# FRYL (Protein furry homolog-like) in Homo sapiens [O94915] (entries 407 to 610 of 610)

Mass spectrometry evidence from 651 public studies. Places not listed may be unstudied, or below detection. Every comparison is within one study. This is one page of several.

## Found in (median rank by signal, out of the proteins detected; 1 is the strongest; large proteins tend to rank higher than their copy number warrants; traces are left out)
  peripheral blood AML blasts | rank 3800 of 5500 (1 study)
  hESC-derived organoids | rank 4300 of 7200 (1 study)
  T-REx-293 cells | rank 4300 of 7100 (2 studies, 2700 to 5900)
  Caco-2 cells | rank 4300 of 7100 (2 studies, 4000 to 4600)
  adrenal gland | rank 4300 of 6900 (2 studies)
  A549-hACE2 cells | rank 4200 of 6700 (1 study)
  pancreas | rank 4100 of 6300 (2 studies)
  pericytes (Homo sapiens with Severe acute respiratory syndrome coronavirus 2) | rank 4200 of 6500 (1 study)
  Huh7 cells (Homo sapiens with Severe acute respiratory syndrome coronavirus 2) | rank 4500 of 7600 (1 study)
  BE(2)-C cells | rank 4500 of 7400 (1 study)
  prostate cancer cells | rank 4800 of 8400 (2 studies, 4400 to 5200)
  KCNR cells | rank 4900 of 8700 (1 study)
  KM12 cells | rank 4300 of 6700 (1 study)
  SW1463 cells | rank 4900 of 8600 (1 study)
  skin tumor | rank 4200 of 6500 (1 study)
  Huh7 cells (Homo sapiens with MERS coronavirus) | rank 4400 of 6900 (1 study)
  iPSC-derived cardiomyocytes | rank 5000 of 8800 (2 studies, 4300 to 5700)
  HUVEC-CS cells | rank 4100 of 5900 (1 study)
  Flp-In 293 cells | rank 4700 of 7700 (1 study)
  A431 cells | rank 4800 of 8000 (2 studies, 4300 to 5200)
  patient-derived tumoroids | rank 4400 of 6600 (1 study)
  ovarian tumor | rank 4600 of 7300 (3 studies, 4400 to 5000)
  kidney tubulointerstitium | rank 4400 of 6800 (1 study)
  iPSC-derived dopaminergic neurons | rank 5100 of 8800 (1 study)
  skin organoid epidermis | rank 4700 of 7100 (1 study)
  IMR-90 cells | rank 5100 of 7500 (1 study)
  leukemic stem/progenitor cells | rank 5200 of 7800 (1 study)
  mobilized peripheral blood CD34+ cells | rank 5400 of 8300 (1 study)
  prefrontal cortex | rank 5500 of 8500 (1 study)

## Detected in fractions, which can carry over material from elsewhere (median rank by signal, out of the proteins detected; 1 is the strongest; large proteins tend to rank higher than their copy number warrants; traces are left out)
  MDA-MB-231 cells, mitochondria | rank 150 of 2100 (1 study)
  MOLM-14 cells, extracellular vesicles | rank 340 of 2800 (1 study)
  RT4 cells, amyloid fraction | rank 300 of 1300 (1 study)
  fibroblasts, cytosol (Homo sapiens with Murine respirovirus) | rank 730 of 5900 (1 study)
  fibroblasts, cytosol | rank 750 of 6100 (1 study)
  Huh7 cells, cytoplasm | rank 860 of 5700 (1 study)
  HEK293 cells, polysome fractions 9-10 | rank 680 of 2900 (1 study)
  fibroblasts, organelles | rank 1000 of 6700 (1 study)
  fibroblasts, organelles (Homo sapiens with Murine respirovirus) | rank 1000 of 6700 (1 study)
  MDA-MB-231 cells, sheddome supernatant | rank 600 of 2100 (1 study)
  SHEP21N cells, membranes | rank 790 of 3200 (1 study)
  metastatic melanoma tissue, extracellular vesicles | rank 1100 of 6000 (1 study)
  H1299 cells, nuclear inclusions | rank 980 of 3300 (1 study)
  cerebral cortex, microvessels | rank 1500 of 6100 (1 study)
  spinal cord, synaptoneurosomes | rank 1600 of 5500 (1 study)
  glioblastoma cells, mitochondria-associated membranes | rank 2000 of 7500 (1 study)

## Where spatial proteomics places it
  cytosol | NCI-H1975 cells, NCI-H2009 cells, NCI-H727 cells, THP-1 cells
  cytosol, including cytoskeleton | HCC827 cells, MCF7 cells, NCI-H322 cells

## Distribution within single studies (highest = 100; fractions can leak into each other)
  thyroid cancer cells 100, kidney cancer cell lines 99, pleura cancer cell lines 83, central nervous system cancer cell lines 80, down to prostate cancer cell lines 30
  BT-549 cells 100, HCC1937 cells 79, HCC1954 cells 77, MCF7 cells 76, down to HCC1569 cells 50
  liver sinusoidal endothelial cells 100, Kupffer cells 60, hepatic stellate cells 33
  HT-29 cells 100, induced pluripotent stem cells 70, RKO cells 24
  EOL-1 cells 100, Kasumi-1 cells 77, SET-2 cells 72, THP-1 cells 70, down to KG-1 cells 18
  SK-MEL-1 cells 100, SK-MEL-3 cells 59, G-361 cells 57, A375 cells 50, down to SH-4 cells 33
  HUVEC 100, iPSC-derived endothelial cells 74, induced pluripotent stem cells 27
  CAL-33 cells 100, Jurkat cells 95, SK-N-AS cells 57, HEK293T cells 26
  RPE1 cells 100, U2OS cells 93, HCT116 cells 62, HEK293T cells 30
  BLM cells 100, NCI-H2030 cells 87, NCI-H1975 cells 77, SK-MEL-2 cells 68, down to K562 cells 25
  Panc 10.05 cells 100, HPAC cells 80, PANC-1 cells 68, MIA PaCa-2 cells 48, down to SW1990 cells 37
  GAMG cells 100, U2OS cells 91, Jurkat cells 33, MCF7 cells 21, down to RKO cells 3
  ES-2 cells 100, CaOV3 cells 95, IGROV1 cells 79, SK-OV-3 cells 75, down to A2780 cells 49
  fractions of HEK293T cells: microsomes 100, whole 46, SEC61b-positive ER membrane vesicles 40
  fractions of MDA-MB-231 cells: small extracellular vesicles 100, motile vesicles 57, blebbisomes 55, large extracellular vesicles 46

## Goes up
  SARS-CoV-2 infection (24 h) vs mock [human Calu-3 cells]: 1.5× (n=3)
  day 25 vs day 0 of differentiation [human cerebral organoids derived from stem cells]: 1.3× (n=4)
  day 43 vs day 0 of differentiation [human cerebral organoids derived from stem cells]: 1.4× (n=4)
  doxycycline-induced EWSR1-FLI1 knockdown vs untreated [human EW-7 Ewing sarcoma cells with doxycycline-inducible EWSR1-FLI1 shRNA]: 1.6× (n=3)
  neoplastic parenchyma vs histologically healthy acinar parenchyma [microdissected parenchymal regions of pancreas from pancreatic ductal adenocarcinoma patients]: 3.5× (n=9)
  5 µM FRB44 vs untreated [patient-derived GNS166 glioma stem cells cultured as adherent neural stem cell cultures]: 1.5× (n=4)
  5 µM FRB56 vs untreated [patient-derived GNS166 glioma stem cells cultured as adherent neural stem cell cultures]: 1.6× (n=4)
  PSTK knockout vs wild type [human HT-1080 cells]: 2× (n=5)
  PSTK knockout vs wild type, both treated with BSO [human HT-1080 cells]: 1.8× (n=5)
  day 1 vs day 0 of neuronal differentiation [H9 human embryonic stem cells differentiating into induced neurons by NGN2 induction]: 1.5× (n=2)
  day 2 vs day 0 of neuronal differentiation [H9 human embryonic stem cells differentiating into induced neurons by NGN2 induction]: 1.6× (n=2)
  day 60 vs day 5 of maturation, wild type [human iPSC-derived cardiomyocytes]: 2.5× (n=3)
  day 60 vs day 5 of maturation, cTnC D65A mutant [human iPSC-derived cardiomyocytes]: 2.6× (n=3)
  iPSC-derived endothelial cells (day 21) vs undifferentiated iPSCs [human iPSC-derived endothelial cells vs human induced pluripotent stem cells]: 2.8× (n=3)
  day 17 of differentiation vs day 0 [human induced pluripotent stem cells differentiated into keratinocytes in culture]: 1.5× (n=5)
  day 3 of neuronal differentiation vs undifferentiated iPSCs [human KOLF2.1J iPSCs differentiated into neurons in culture]: 2.2× (n=5)
  day 1 vs day 0 of doxycycline-induced NGN3 differentiation [human NGN3-inducible iPSC-derived neurons (NGN3m line) differentiated in culture]: 2.8× (n=3)
  day 3 vs day 0 of doxycycline-induced NGN3 differentiation [human NGN3-inducible iPSC-derived neurons (NGN3m line) differentiated in culture]: 3× (n=3)
  day 5 vs day 0 of doxycycline-induced NGN3 differentiation [human NGN3-inducible iPSC-derived neurons (NGN3m line) differentiated in culture]: 2× (n=3)
  day 4 of differentiation vs day 0 iPSCs [human Ff-I01 iPSCs differentiated into hepatocyte-like cells in 2D culture]: 1.7× (n=2)
  basal-out suspension culture vs Matrigel culture, both in differentiation medium for 6 days [human jejunal enteroids derived from adult stem cells]: 1.9× (n=4)
  hepatocellular carcinoma tumor vs adjacent non-tumor tissue [liver tissue from patients with hepatocellular carcinoma]: 1.8× (n=124)
  10 nM R1881 vs ethanol vehicle [human LNCaP cells grown in charcoal-stripped serum medium]: 1.5× (n=3)
  10 nM crenolanib plus 50 nM HPI-1 vs DMSO control [extracellular vesicles secreted by human MOLM-14 acute myeloid leukemia cells]: 1.3× (n=3)
  signet ring carcinoma cells vs non-cancerous epithelial cells [laser-microdissected cells from formalin-fixed prostate tissue of a patient with signet ring cell carcinoma]: 2.7× (n=3)
  48 h after enzymatic dissociation vs undissociated monolayer [human induced pluripotent stem cell-derived retinal pigment epithelium monolayers]: 1.4× (n=3)
  4 days vs 0 min of differentiation [human pluripotent stem cells differentiating into cerebral organoids]: 1.5× (n=4)
  8 days vs 0 min of differentiation [human pluripotent stem cells differentiating into cerebral organoids]: 2.2× (n=4)

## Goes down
  22Rv1 prostate cancer cells vs benign RWPE-1 cells, both in MEM [human 22Rv1 prostate cancer cells vs human RWPE-1 benign prostate epithelial cells]: 1.9× (n=3)
  CR-1-31-B (10 nM, 36 h) vs DMSO [human A375 melanoma cells]: 1.7× (n=4)
  osteogenic induction for 14 days vs growth medium (day 0), mock control cells [human ASC/TERT1 adipose-derived mesenchymal stem cells carrying an empty vector]: 1.5× (n=3)
  osteogenic induction for 14 days vs growth medium (day 0), control shRNA cells [human ASC/TERT1 adipose-derived mesenchymal stem cells carrying a control shRNA vector]: 1.9× (n=3)
  inflamed Crohn's disease vs non-IBD control [colon mucosa from surgical resections of humans]: 1.8× (n=8)
  20 µM berberine vs DMSO control [human HCT116 colon cancer cells]: quantified only in control (n=3, technical repeats)
  40 µM berberine vs DMSO control [human HCT116 colon cancer cells]: quantified only in control (n=3, technical repeats)
  CB039 (24 h) vs DMSO [human HCT-116 colon cancer cells]: 1.9× (n=4)
  indisulam (24 h) vs DMSO [human HCT116 cells]: 2.1× (n=6)
  cysteine-free medium vs complete medium (24 h) [human HEK293T cells]: 1.9× (n=4)
  25 µM mitragynine (24 h) vs DMSO vehicle [human HT-29 colorectal adenocarcinoma cells]: quantified only in vehicle control (n=5)
  ionizing radiation-induced senescence vs proliferating cells [human hTERT RPE-1 retinal pigment epithelial cells]: 1.5× (n=4)
  serum starvation (0.01% FBS, 1 day) vs complete medium [proliferative early-passage human IMR90 lung fibroblasts]: 1.5× (n=3)
  induced hepatocytes vs iPSCs, both control [induced hepatocytes differentiated from human iPSCs in culture vs human induced pluripotent stem cells]: quantified only in iPSC control (n=5)
  iPSC 201B7 vs parental dermal fibroblasts [human induced pluripotent stem cells 201B7 vs human dermal fibroblasts HDF1388 in culture]: 1.8× (n=3)
  day 21 of neuronal differentiation vs undifferentiated iPSCs [human KOLF2.1J iPSCs differentiated into neurons in culture]: 1.5× (n=5)
  day 28 of neuronal differentiation vs undifferentiated iPSCs [human KOLF2.1J iPSCs differentiated into neurons in culture]: 1.9× (n=5)
  differentiation day 1 (24 h) vs proliferating myoblasts (day -1) [immortalized human KM155C25 skeletal muscle satellite cells]: 1.3× (n=3)
  differentiation day 2 (48 h) vs proliferating myoblasts (day -1) [immortalized human KM155C25 skeletal muscle satellite cells]: 1.4× (n=3)
  differentiation day 3 (72 h) vs proliferating myoblasts (day -1) [immortalized human KM155C25 skeletal muscle satellite cells]: 1.4× (n=3)
  differentiation day 4 (96 h) vs proliferating myoblasts (day -1) [immortalized human KM155C25 skeletal muscle satellite cells]: 1.5× (n=3)
  hepatocellular carcinoma vs intrahepatic cholangiocarcinoma on normal liver [fresh-frozen tumour tissue from patients with liver or bile duct cancers]: 4.5× (n=6)
  LNCaP prostate cancer cells vs benign RWPE-1 cells, both in MEM [human LNCaP prostate cancer cells vs human RWPE-1 benign prostate epithelial cells]: 2.5× (n=3)
  day 15 of differentiation vs day 0, wild type [human LUHMES cells differentiated towards neurons in culture]: 1.6× (n=3)
  day 10 vs day 1 of differentiation, with IGF1 [primary human myotubes differentiated in culture from skeletal muscle myoblasts in serum-free medium]: 2.5× (n=4)
  chronic vs acute stimulation at day 8 [in vitro stimulated primary human T cells]: 1.7× (n=3)
  reconditioning with whole blood vs decellularized [tissue-engineered human veins]: 1.6× (n=15)
  TA shRNA knockdown vs no knockdown, both with doxycycline for 9 days [human WaGa Merkel cell carcinoma cells]: 1.6× (n=3)

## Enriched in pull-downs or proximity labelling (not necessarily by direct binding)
  APEX2-CFTR WT pull-down vs non-transfected cells [streptavidin pull-downs of biotinylated proteins from human HEK293 cells]: quantified only in APEX2-CFTR WT (n=3)
  HA-GABARAP-L2 WT pull-down vs HA-only control [anti-HA pull-downs from human HEK293T cells]: quantified only in GABARAP-L2 WT (n=3)
  HA-GABARAP-L2 S87/88A pull-down vs HA-only control [anti-HA pull-downs from human HEK293T cells]: quantified only in S87/88A (n=3)
  VPS72 antibody IP vs GFP antibody IP [native mononucleosome chromatin immunoprecipitates from human HEK293T cells]: 8.9× (n=2)
  anti-AAK1 IP from wild-type vs AAK1 knockout cells [anti-AAK1 immunoprecipitates from human hTERT RPE1 cells]: 7.5× (n=4)
  Flag-UBL3 pull-down vs Flag-UBL3 C113/114A mutant pull-down [anti-FLAG pull-downs from human MDA-MB-231 cells]: 6.2× (n=3)
  NDP52 IP vs control IP, both irradiated [human Group 3 medulloblastoma cells]: quantified only in NDP52 IP irradiated (n=3)
  BirA-KINDLIN3 vs wild type, both with biotin [streptavidin pull-downs from human NB4 promyelocytic leukemia cells differentiated with ATRA for 7 days]: quantified only in BirA-KINDLIN3 + biotin (n=3)
  V5-CT45 pull-down vs V5 alone [anti-V5 pull-downs from human OVCAR5 ovarian cancer cells]: quantified only in OVCAR5 V5-CT45 (n=3)
  BirA*-KRasG12V pull-down vs BirA* alone, cells on plastic dishes [streptavidin pull-downs from a human pancreatic cell line (KP4, Suit-2 or h6c7) expressing BirA* constructs]: 2.4× (n=3)
  HSP27 immunoprecipitation vs beads-only control [anti-HSP27 immunoprecipitations from human PC-3 prostate cancer cells]: 2.9× (n=3)
  SLAP-Flag pull-down vs control pull-down [anti-Flag pull-downs from human SW620 colorectal cancer cells]: 2.4× (n=3)
  APEX2 biotinylation with H2O2 vs no H2O2 control, both DMSO [APEX2-FLAG-LC3B proximity-labeling pull-downs of autophagosome-enriched fractions from human U2OS cells]: 9.6× (n=4)

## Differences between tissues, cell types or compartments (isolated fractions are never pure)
  late vs early endosomes, infected without amphotericin B [Homo sapiens A549 cells]: 1.5× lower (n=3)
  primary adipocytes vs stromal vascular fraction [Homo sapiens]: 1.6× lower (n=7)
  nucleus vs cytosol, resting cells [Homo sapiens CD4+ T cells]: 4.4× lower (n=3)
  membrane/organelle fraction vs cytosol, resting cells [Homo sapiens CD4+ T cells]: 1.4× lower (n=3)
  exomeres vs extracellular vesicle pellet, 3D culture [conditioned medium of human DiFi colorectal cancer cells]: quantified only in EV pellet 3D (n=3)
  supermeres vs extracellular vesicle pellet, 3D culture [conditioned medium of human DiFi colorectal cancer cells]: quantified only in EV pellet 3D (n=3)
  fibroblasts vs iPSCs [Homo sapiens]: 1.3× higher (n=3)
  foreskin fibroblasts vs HS980 embryonic stem cells [Homo sapiens]: 1.3× higher (n=3)
  microsomes vs cell lysate [human HEK293T cells expressing cleavable epitope-tagged SEC61b]: 1.8× higher (n=3)
  HepG2 cells vs PH5CH hepatocytes [Homo sapiens]: 4× lower (n=3)
  HT-29 cells vs iPSCs [Homo sapiens]: 1.4× higher (n=3)
  HUVECs vs iPSCs [Homo sapiens]: 3.8× higher (n=3)
  MoVes vs small EVs [extracellular vesicles from human MDA-MB-231 breast cancer cells]: 1.7× lower (n=3)
  nucleus vs whole cell input [human neural stem cells]: 2× lower (n=4)
  extruded nanovesicles vs whole cell lysate [Homo sapiens trophectoderm stem cells]: 3.3× higher (n=5)

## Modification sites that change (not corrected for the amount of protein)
  S1533 phosphorylation (O94915): kinase-dead DYRK1A(K188R)-SFB vs wild-type DYRK1A-SFB overexpression [human RPE-1 retinal pigment epithelial cells]: 3.2× higher (n=4)
  S1536 and/or S1547 phosphorylation (O94915): brigatinib (2.5 µM, 24 h) vs untreated [human OVCAR-8 ovarian cancer cells]: 1.5× higher (n=3)
  S1539 phosphorylation (O94915): 30 min anti-IgM stimulation vs unstimulated, both with DMSO solvent [human BL-2 Burkitt lymphoma cells]: 1.4× lower (n=2)
  S1539 phosphorylation (O94915): cisplatin for 24 h vs untreated, V5-CT45 cells [human OVCAR5 ovarian cancer cells]: 2.3× lower (n=4)
  S1914 phosphorylation (O94915): 10% serum (10 min) vs untreated [human cardiac myocytes (HCM) in culture]: 21× lower (n=4)
  S1921 phosphorylation (O94915): 10% serum (10 min) vs untreated [human HaCaT cells]: 31× lower (n=4)
  S1939 phosphorylation (O94915): okadaic acid vs untreated [human retinal pigment epithelial cells]: 3.7× higher (n=3)
  S1941 phosphorylation (O94915): overnight delay vs direct processing, both snap-frozen [mononuclear cells from acute myeloid leukemia patient blood, snap-frozen]: 5.7× higher (n=2)
  S1941 phosphorylation (O94915): okadaic acid vs untreated [human retinal pigment epithelial cells]: 5.5× higher (n=3)
  S1941 and/or S1945 phosphorylation (O94915): 10% serum (10 min) vs untreated [human cardiac myocytes (HCM) in culture]: 1.5× lower (n=4)
  S1941 and/or S1945 phosphorylation (O94915): 10% serum (10 min) vs untreated [human DLD-1 cells]: 2× lower (n=4)
  S1945 phosphorylation (O94915): 30 min anti-IgM stimulation vs unstimulated, both with DMSO solvent [human BL-2 Burkitt lymphoma cells]: 1.4× higher (n=2)
  S1945 phosphorylation (O94915): overnight delay vs direct processing, both snap-frozen [mononuclear cells from acute myeloid leukemia patient blood, snap-frozen]: 6× higher (n=2)
  S1945 phosphorylation (O94915): okadaic acid vs untreated [human retinal pigment epithelial cells]: 2.6× higher (n=3)
  S1957 phosphorylation (O94915): 10% serum (10 min) vs untreated [human DLD-1 cells]: 3.8× higher (n=4)
  S1957 phosphorylation (O94915): 10% serum (10 min) vs untreated [human HaCaT cells]: 3.5× higher (n=4)
  S1957 phosphorylation (O94915): Salmonella infection (30 min) vs uninfected [human HCT116 cells]: 1.8× higher (n=3)
  S1957 phosphorylation (O94915): glucagon vs vehicle [human hepatocellular carcinoma cells, phosphopeptide-enriched]: 13× higher (n=4)
  S1957 phosphorylation (O94915): 10% serum (10 min) vs untreated [human MIA PaCa-2 cells]: 1.9× higher (n=4)
  S1957 phosphorylation (O94915): 10% serum (10 min) vs untreated [human ML-1 cells]: 1.5× higher (n=4)
  S1957 phosphorylation (O94915): cisplatin for 24 h vs untreated, V5 control cells [human OVCAR5 ovarian cancer cells]: 1.8× lower (n=4)
  S1957 phosphorylation (O94915): cisplatin for 24 h vs untreated, V5-CT45 cells [human OVCAR5 ovarian cancer cells]: 2.2× lower (n=4)
  S1957 phosphorylation (O94915): DYRK1B-SFB overexpression (doxycycline, 36 h) vs DYRK1B control line [human RPE1 epithelial cells]: 1.4× lower (n=2)
  S1957 phosphorylation (O94915): DYRK1A(WT)-SFB overexpression vs parental [human RPE-1 retinal pigment epithelial cells]: 1.4× lower (n=4)
  S1957 phosphorylation (O94915): kinase-dead DYRK1A(K188R)-SFB vs wild-type DYRK1A-SFB overexpression [human RPE-1 retinal pigment epithelial cells]: 1.7× higher (n=4)
  S1972 phosphorylation (O94915): 10% serum (10 min) vs untreated [human DLD-1 cells]: 1.9× lower (n=4)
  S1972 phosphorylation (O94915): DYRK1B-SFB overexpression (doxycycline, 36 h) vs DYRK1B control line [human RPE1 epithelial cells]: 1.8× higher (n=2)
  S1978 phosphorylation (O94915): activation for 6 h vs unstimulated [human Jurkat T cells]: 4.1× higher (n=3)
  S1978 phosphorylation (O94915): DYRK1B-SFB overexpression (doxycycline, 36 h) vs DYRK1B control line [human RPE1 epithelial cells]: 1.4× higher (n=2)
  S1978 phosphorylation (O94915): 2 µM rosiglitazone vs solvent control [differentiated human SGBS adipocytes at day 12]: 2.3× higher (n=4)
  S1978 phosphorylation (O94915): differentiated adipocytes (solvent) vs preadipocytes [differentiated human SGBS adipocytes at day 12 vs human SGBS preadipocytes]: 3.9× lower (n=4)
  S1981 phosphorylation (O94915): vvDD-IL2 vaccinia virus infection vs mock [human PANC-1 pancreatic carcinoma cells]: 1.6× higher (n=4)
  S2272 phosphorylation (O94915): CRP-XL (10 µg/ml, 5 min) vs resting [washed blood platelets from healthy adult volunteers]: 1.3× higher (n=5)
  S2272 phosphorylation (O94915): Salmonella infection (30 min) vs uninfected [human HCT116 cells]: 2.9× higher (n=3)
  S2272 phosphorylation (O94915): Salmonella infection (2 h) vs uninfected [human HCT116 cells]: 2.4× higher (n=3)
  S2272 phosphorylation (O94915): USP7 inhibitor (4 h) vs untreated [human retinal pigment epithelial cells]: 1.3× higher (n=2)
  S2272 phosphorylation (O94915): okadaic acid vs untreated [human retinal pigment epithelial cells]: 1.3× higher (n=3)
  S2272 phosphorylation (O94915): DYRK1A(WT)-SFB overexpression vs parental [human RPE-1 retinal pigment epithelial cells]: 1.4× lower (n=4)
  S2272 phosphorylation (O94915): LB-100 (4 µM, 12 h) vs untreated [human SW-480 colorectal adenocarcinoma cells]: 2.4× higher (n=4)
  S2272 phosphorylation (O94915): lipid-tethered Siglec-9 glycopolypeptide vs vehicle, both with LPS for 5 min [CMAS knockout THP-1 macrophages stimulated with LPS]: 1.8× higher (n=3)
  S2276 phosphorylation (O94915): okadaic acid vs untreated [human retinal pigment epithelial cells]: 2.5× higher (n=3)
  S2314 phosphorylation (O94915): vvDD-IL2 vaccinia virus infection vs mock [human PANC-1 pancreatic carcinoma cells]: 1.3× higher (n=4)
  S2332 phosphorylation (O94915): 10% serum (10 min) vs untreated [human cardiac myocytes (HCM) in culture]: 21× higher (n=4)
  S2332 phosphorylation (O94915): 10% serum (10 min) vs untreated [human DLD-1 cells]: 100× higher (n=4)
  S479 phosphorylation (O94915): 10% serum (10 min) vs untreated [human DLD-1 cells]: 16× higher (n=4)
  S844 phosphorylation (O94915): 10 µM ALGERNON (72 h) vs untreated [human U251 glioblastoma cells]: 1.6× higher (n=4)
  S889 phosphorylation (O94915): 10% serum (10 min) vs untreated [human DLD-1 cells]: 4.9× lower (n=4)
  S889 phosphorylation (O94915): MRTX1257 (72 h) vs DMSO [human NCI-H358 lung cancer cells]: 1.6× lower (n=4)
  T1915 phosphorylation (O94915): 10% serum (10 min) vs untreated [human cardiac myocytes (HCM) in culture]: 110× higher (n=4)
  T1959 phosphorylation (O94915): Salmonella infection for 2 h vs 30 min [human HCT116 cells]: 1.7× higher (n=3)
  T1959 phosphorylation (O94915): glucagon vs vehicle [human hepatocellular carcinoma cells, phosphopeptide-enriched]: 2.5× lower (n=4)
  T1959 phosphorylation (O94915): vvDD-IL2 vaccinia virus infection vs mock [human PANC-1 pancreatic carcinoma cells]: 1.4× lower (n=4)
  T1959 phosphorylation (O94915): differentiated adipocytes (solvent) vs preadipocytes [differentiated human SGBS adipocytes at day 12 vs human SGBS preadipocytes]: 2.9× higher (n=4)
  T2270 phosphorylation (O94915): DYRK1B-SFB overexpression (doxycycline, 36 h) vs DYRK1B control line [human RPE1 epithelial cells]: 1.6× lower (n=2)
  T482 phosphorylation (O94915): 10% serum (10 min) vs untreated [human MIA PaCa-2 cells]: 120× lower (n=4)
  Y93 phosphotyrosine (O94915): BTK L528W vs wild-type BTK, both DMSO-treated [human TMD8 lymphoma cells expressing BTK]: 1.4× higher (n=2)
  Y93 phosphotyrosine (O94915): pirtobrutinib vs DMSO in wild-type BTK cells [human TMD8 lymphoma cells expressing BTK]: 1.7× higher (n=2)
  Y93 phosphotyrosine (O94915): pirtobrutinib vs DMSO in BTK L528W cells [human TMD8 lymphoma cells expressing BTK]: 1.4× higher (n=3)